RAB1B, Ras-related protein Rab-1B, Homo sapiens [Q9H0U4] (entries 1 to 256 of 1024)

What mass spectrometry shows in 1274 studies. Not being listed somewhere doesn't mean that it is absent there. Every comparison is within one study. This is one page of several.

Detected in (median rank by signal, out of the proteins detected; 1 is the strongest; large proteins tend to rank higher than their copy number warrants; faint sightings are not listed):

Huh-7 Lunet cells — #16 of 2700 (1 study)
TT cells — #45 of 8100 (1 study)
SU.86.86 cells — #77 of 7900 (1 study)
PEO1 cells — #78 of 6300 (1 study)
colon cancer cells — #90 of 6100 (1 study)
SNU-387 cells — #95 of 6300 (2 studies, 34 to 160)
NCI-H660 cells — #130 of 9500 (1 study)
lentoid bodies — #120 of 8700 (1 study)
hepatic progenitor cells — #77 of 3400 (1 study)
EGI-1 cells — #100 of 5800 (1 study)
COR-L24 cells — #130 of 8500 (1 study)
prostate cancer cells — #120 of 8400 (2 studies, 88 to 160)
HSC-6 cells — #79 of 3200 (1 study)
CD8+ CAR-T cells — #110 of 6400 (1 study)
143B cells — #99 of 4500 (1 study)
hepatocyte-like cells — #85 of 3300 (1 study)
CuFi-5 cells — #91 of 3700 (1 study)
BJ fibroblasts — #78 of 2500 (1 study)
OVCAR-3 cells — #150 of 8700 (2 studies, 120 to 190)
proximal tubular epithelial cells — #140 of 6400 (1 study)
Huh7 cells (Homo sapiens with Dengue virus) — #74 of 1800 (1 study)
Mast97 cells — #160 of 8700 (1 study)
cardiac microtissue — #100 of 3300 (1 study)
AGS cells — #130 of 5300 (3 studies, 120 to 410)
SCC-25 cells — #100 of 3300 (1 study)
OV231 cells — #150 of 7200 (1 study)
H441 cells — #160 of 7600 (3 studies, 89 to 2100)
platelets — #110 of 3500 (4 studies, 79 to 380)
parietal cortex — #110 of 3700 (1 study)
temporal lobe — #120 of 3800 (1 study)
MAST109 cells — #190 of 8700 (1 study)
KCNR cells — #200 of 8700 (1 study)
pheochromocytoma cells — #130 of 3600 (1 study)
LX-2 cells — #190 of 7300 (2 studies, 90 to 280)
macrophages — #130 of 3600 (2 studies)
occipital cortex — #140 of 3800 (1 study)
N/TERT-1 keratinocytes — #190 of 6900 (1 study)
KYSE-270 cells — #210 of 8300 (1 study)
articular chondrocytes — #200 of 7200 (1 study)
adrenal gland — #190 of 6300 (3 studies, 150 to 280)
intracellular in epithelial cells (Pseudomonas aeruginosa with Homo sapiens) — #150 of 4200 (1 study)
cultured cancer cells — #220 of 8300 (1 study)
PC-3 and PC-3M cells — #120 of 2600 (1 study)
H1299 cells — #210 of 7300 (3 studies, 200 to 790)
gastric cancer cell lines — #210 of 7500 (1 study)
BT-20 cells — #190 of 6000 (2 studies)
teratoma — #140 of 3400 (1 study)
enteroids — #200 of 6300 (1 study)
OVCAR-8 cells — #200 of 6000 (1 study)
lymphoma cell lines — #250 of 9100 (1 study)
OPM-2 cells — #240 of 8100 (1 study)
HFF-1 cells (Homo sapiens with Human betaherpesvirus 5) — #190 of 5100 (1 study)
DKFZ-BT66 cells — #200 of 5700 (1 study)
OV81.2 cells — #230 of 7200 (1 study)
Merkel cell carcinoma xenograft tumor (Homo sapiens with Mus musculus) — #280 of 11000 (1 study)
A375R cells — #210 of 5600 (1 study)
intestinal epithelial cell monolayers — #210 of 5500 (1 study)
IMR-90 cells — #250 of 7500 (1 study)
NCI-H838 cells — #160 of 3100 (1 study)
LP-1 cells — #270 of 8100 (1 study)
dermal lymphatic endothelial cells — #210 of 4600 (1 study)
adipose-derived stem cells — #170 of 3100 (1 study)
Panc-1 cells — #240 of 5900 (7 studies, 89 to 830)
differentiated neural progenitor cells — #240 of 5900 (1 study)
bladder cancer cell lines — #220 of 4900 (1 study)
head and neck squamous cell carcinoma tumor — #300 of 9200 (1 study)
HCC1937 cells — #200 of 4100 (1 study)
HT-29 cells — #270 of 7100 (6 studies, 87 to 1900)
Ewing sarcoma cells — #280 of 7300 (1 study)
DKFZ-BT40 cells — #250 of 5600 (1 study)
HFF-1 cells — #230 of 4700 (4 studies, 120 to 770)
bone marrow mesenchymal progenitor cells — #200 of 3500 (1 study)
SKOV3-IP1 cells — #270 of 6300 (1 study)
trophectoderm-like cells — #320 of 8600 (1 study)
triple-negative breast cancer cells — #170 of 2300 (1 study)
HEL cells — #260 of 5500 (1 study)
blood — #210 of 3400 (1 study)
ERα-CALUX cells — #250 of 4700 (1 study)
SCaBER cells — #270 of 5400 (1 study)
EA.hy926 cells — #330 of 7900 (2 studies, 140 to 510)
gingival crevicular fluid (Homo sapiens with microbial community) — #180 of 2500 (1 study)
sputum — #170 of 2200 (2 studies, 170 to 180)
medulla oblongata — #200 of 2900 (1 study)
prostate — #190 of 2500 (4 studies, 58 to 1000)
U-87 MG cells — #330 of 7400 (3 studies, 26 to 560)
Huh1 cells — #300 of 5900 (2 studies, 260 to 330)
circulating osteoprogenitor cells — #210 of 2900 (1 study)
QBI-293 cells — #320 of 7000 (1 study)
CD4+ T cells — #280 of 5200 (4 studies, 200 to 540)
umbilical vein endothelial cells — #280 of 5400 (5 studies, 130 to 1100)
patient-derived tumoroids — #320 of 6600 (1 study)
LPS141 cells — #320 of 6600 (1 study)
NCI-H292 cells — #300 of 6000 (1 study)
NCI-H1975 cells — #220 of 3000 (1 study)
Huh7 cells — #340 of 7000 (12 studies, middle half 180 to 810)
OECM-1 cells — #330 of 6700 (1 study)
Huh7 cells (Homo sapiens with Zika virus) — #170 of 1800 (1 study)
OE33 cells — #300 of 5500 (1 study)
iPSC-derived skeletal muscle cells — #140 of 1200 (1 study)
SW1990 cells — #350 of 7000 (1 study)
MDA-MB-415 cells — #270 of 4000 (1 study)
metastatic pancreatic ductal adenocarcinoma tumor — #360 of 7000 (1 study)
semen — #180 of 1800 (1 study)
blood platelets — #220 of 2600 (4 studies, 130 to 530)
gingival fibroblasts (Homo sapiens with Human alphaherpesvirus 1) — #310 of 5200 (1 study)
ChiPS4 cells — #270 of 3900 (1 study)
Huh7 cells (Homo sapiens with Poliovirus) — #190 of 1800 (1 study)
vertebral bone marrow — #120 of 760 (1 study)
bone marrow plasma cells — #290 of 3900 (1 study)
H1975 cells — #260 of 3000 (1 study)
LM3 cells — #360 of 5300 (1 study)
valve interstitial cells — #430 of 7600 (1 study)
GAMG cells — #420 of 7400 (1 study)
low-grade serous ovarian carcinoma cell lines — #360 of 5500 (1 study)
granulosa cells — #290 of 3400 (3 studies, 250 to 810)
frontal cortex — #310 of 3900 (4 studies, 110 to 1400)
neutrophils — #290 of 3200 (3 studies, 200 to 970)
HEK293 Flp-In cells — #470 of 8400 (1 study)
OE19 cells — #290 of 3200 (1 study)
Huh7 cells (Homo sapiens with Severe acute respiratory syndrome coronavirus 2) — #450 of 7600 (1 study)
22Rv1 cells — #360 of 4900 (7 studies, 210 to 1200)
paraganglioma — #300 of 3500 (1 study)
ovary — #310 of 3600 (2 studies, 200 to 430)
bile — #240 of 2000 (2 studies, 230 to 250)
femoral artery — #320 of 3600 (1 study)
seminal vesicle — #220 of 1800 (1 study)
endometrium — #330 of 4000 (1 study)
SEM cells — #480 of 8100 (1 study)
bronchoalveolar lavage fluid — #300 of 3200 (2 studies, 120 to 480)
thyroid gland — #290 of 2800 (2 studies, 270 to 300)
LN-18 cells — #260 of 2300 (1 study)
pluripotent stem cells — #410 of 5600 (1 study)
T47D cells — #350 of 4300 (8 studies, middle half 120 to 1100)
colorectal tumor — #390 of 5100 (4 studies, 220 to 1100)
mobilized peripheral blood CD34+ cells — #500 of 8300 (1 study)
CD4+ CAR-T cells — #400 of 5100 (1 study)
astrocytes — #350 of 4000 (3 studies, 260 to 1000)
induced neurons — #490 of 7600 (3 studies, 470 to 3500)
bile duct — #290 of 2800 (2 studies, 210 to 380)
skin organoid epidermis — #470 of 7100 (1 study)
Huh7 cells (Homo sapiens with SARS coronavirus) — #450 of 6500 (1 study)
Panc 10.05 cells — #420 of 5500 (1 study)
breast — #370 of 4200 (4 studies, 120 to 890)
esophageal epithelium — #280 of 2500 (1 study)
NCI-H1568 cells — #490 of 7200 (1 study)
leukemic stem/progenitor cells — #520 of 7800 (1 study)
EBC-1 cells — #420 of 5000 (2 studies, 370 to 470)
cerebellum — #360 of 3700 (5 studies, 140 to 1000)
monocyte-derived macrophages — #420 of 5000 (8 studies, middle half 310 to 740)
primary hepatocytes — #420 of 4900 (3 studies, 410 to 1100)
HMy2.C1R cells — #530 of 7700 (1 study)
alveolar type 2 epithelial cells — #310 of 2600 (1 study)
MCF7 cells — #400 of 4400 (30 studies, middle half 150 to 730)
H460 cells — #420 of 4800 (2 studies, 400 to 450)
SW480 and SW620 cells — #370 of 3700 (1 study)
brain — #410 of 4500 (4 studies, 96 to 1500)
prefrontal cortex — #440 of 5100 (2 studies, 280 to 610)
skeletal muscle fibers — #270 of 1900 (6 studies, 240 to 1400)
HT-1080 cells — #440 of 5000 (5 studies, 180 to 1400)
PC-3 cells — #460 of 5500 (8 studies, middle half 160 to 1400)
perirhinal cortex — #440 of 4900 (1 study)
prostate tumor xenograft — #240 of 1500 (1 study)
hTERT RPE-1 cells — #550 of 7100 (3 studies, 260 to 1200)
tumor-associated macrophages — #440 of 4700 (2 studies, 330 to 550)
BPH1 cells — #260 of 1600 (1 study)
pancreatic neuroendocrine neoplasm — #560 of 7000 (1 study)
SNU-475 cells — #220 of 1000 (1 study)
skin tumor — #550 of 6500 (1 study)
SH-SY5Y cells — #580 of 7300 (14 studies, middle half 280 to 880)
prostate cancer organoids — #570 of 7100 (1 study)
Ramos cells — #460 of 4500 (5 studies, 290 to 1300)
skin — #400 of 3400 (9 studies, middle half 390 to 540)
blood neutrophils — #430 of 4000 (7 studies, 150 to 2400)
Huh7 cells (Homo sapiens with MERS coronavirus) — #570 of 6900 (1 study)
SK-N-BE(2)-C cells — #470 of 4700 (1 study)
low-grade serous ovarian cancer cells — #400 of 3400 (1 study)
regulatory T cells — #390 of 3100 (1 study)
MV4-11 cells — #540 of 6000 (5 studies, 200 to 1300)
glioblastoma tumor — #390 of 3100 (1 study)
epidermal keratinocytes — #410 of 3400 (2 studies, 320 to 490)
AC16 cells — #560 of 6500 (2 studies, 260 to 870)
anus — #360 of 2600 (1 study)
bronchial epithelial cells (Homo sapiens with Severe acute respiratory syndrome-related coronavirus) — #520 of 5400 (1 study)
saliva (microbial community with Homo sapiens) — #240 of 1100 (1 study)
HMC3 cells — #650 of 8100 (2 studies, 400 to 910)
heart — #430 of 3500 (4 studies, 340 to 1400)
retinal pigment epithelium — #610 of 7100 (1 study)
intestinal organoid monolayers (Homo sapiens with microbial community) — #590 of 6300 (1 study)
HMEC-1 cells — #430 of 3300 (1 study)
induced hepatocytes — #570 of 5900 (1 study)
sperm — #430 of 3300 (8 studies, middle half 250 to 930)
HFFF-TERT fibroblasts (Homo sapiens with human cytomegalovirus) — #570 of 5800 (1 study)
hepatocyte spheroids — #420 of 3200 (3 studies, 260 to 1100)
MIA PaCa-2 cells — #540 of 5200 (10 studies, middle half 450 to 1100)
Flp-In 293 cells — #660 of 7700 (1 study)
luminal progenitor cells — #580 of 5800 (1 study)
NCM460 cells — #280 of 1300 (1 study)
NBL-S cells — #480 of 3900 (1 study)
LS1034 cells — #680 of 7900 (1 study)
MCF10A cells — #450 of 3400 (9 studies, middle half 410 to 1400)
lung airway cells — #300 of 1500 (1 study)
iPSC-derived endothelial cells — #630 of 6700 (1 study)
jejunal enterocytes — #610 of 6200 (1 study)
SU-DIPGXIII cells — #400 of 2600 (1 study)
distal colon — #310 of 1600 (1 study)
HepG2 cells — #650 of 7000 (16 studies, middle half 210 to 1400)
keratinocytes — #490 of 4000 (5 studies, 330 to 1700)
AMO-1 cells — #560 of 5300 (1 study)
HAP1 cells — #670 of 7400 (6 studies, 340 to 1100)
cardiac endothelial cells — #720 of 8400 (1 study)
terminal ileum — #310 of 1500 (1 study)
Calu-3 cells — #680 of 7400 (2 studies, 670 to 690)
pancreatic cancer cells — #620 of 6300 (3 studies, 320 to 910)
HK-2 cells — #540 of 4600 (2 studies, 260 to 820)
glomerulus — #300 of 1400 (3 studies, 250 to 900)
HaCaT cells — #610 of 5800 (5 studies, 90 to 2600)
Huh7 xenograft tumor (Homo sapiens with Mus musculus) — #540 of 4400 (1 study)
proximal colon — #320 of 1600 (1 study)
conventional CD4+ T cells — #440 of 3000 (1 study)
iPSC-derived astrocytes — #680 of 6900 (3 studies, 120 to 1800)
glioblastoma cells — #660 of 6400 (5 studies, 230 to 1400)
brain endothelial cells — #760 of 8500 (1 study)
kidney endothelial cells — #760 of 8500 (1 study)
SW48 cells — #480 of 3400 (1 study)
SK-MEL-2 cells — #670 of 6600 (1 study)
endothelial colony forming cells — #760 of 8300 (1 study)
SW620 cells — #590 of 5000 (6 studies, 360 to 1800)
T-ALL cells — #720 of 7500 (1 study)
interventricular septum — #620 of 5400 (1 study)
occipital artery — #550 of 4200 (1 study)
RKO cells — #670 of 6100 (6 studies, 420 to 3100)
HUVEC — #690 of 6300 (6 studies, 130 to 2100)
HPAC cells — #570 of 4300 (2 studies, 200 to 940)
K562 cells — #710 of 6500 (18 studies, middle half 420 to 1200)
THP-1 cells — #630 of 5100 (15 studies, middle half 350 to 1200)
subcutaneous adipose tissue — #530 of 3600 (2 studies, 300 to 760)
thyroid — #390 of 1900 (3 studies, 360 to 500)
SaOS-2 cells — #650 of 5400 (2 studies, 440 to 860)
AML cells — #670 of 5700 (2 studies, 230 to 1100)
MUTZ-3 cells — #580 of 4200 (1 study)
adrenal medulla — #440 of 2400 (1 study)
DLD-1 cells — #560 of 3800 (7 studies, 88 to 2100)
adipocytes — #560 of 3700 (2 studies, 63 to 1100)
olfactory mucosa — #530 of 3300 (1 study)
gingival epithelial cells — #310 of 1100 (1 study)
iPSC-derived astrocytes (Homo sapiens with JC polyomavirus) — #800 of 7600 (1 study)
lung alveoli — #380 of 1700 (1 study)
stem cell-derived islets — #630 of 4700 (1 study)
KM12L4a cells — #690 of 5600 (1 study)
T24 cells — #820 of 7700 (2 studies, 77 to 1600)
thymus — #510 of 3100 (1 study)
Calu-3 cells (Homo sapiens with Severe acute respiratory syndrome coronavirus 2) — #800 of 7400 (4 studies, 750 to 1400)
lung endothelial cells — #860 of 8500 (1 study)
bronchial epithelial cells (Homo sapiens with Severe acute respiratory syndrome coronavirus 2) — #680 of 5400 (1 study)
colorectal cancer organoids — #740 of 6200 (3 studies, 150 to 1800)
bronchial epithelial cells — #700 of 5500 (1 study)